zgc:86794 – Uncharacterized protein LOC550490 in Danio rerio [Q568E7]

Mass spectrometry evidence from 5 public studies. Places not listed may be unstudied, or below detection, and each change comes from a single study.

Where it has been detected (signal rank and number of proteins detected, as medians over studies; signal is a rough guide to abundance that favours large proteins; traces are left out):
* liver	rank 290 of 5200 (1 study)
* PAC2 cells	rank 660 of 6400 (1 study)
* embryo	rank 780 of 4600 (2 studies, 520 to 1000)
* sperm	rank 2100 of 4700 (1 study)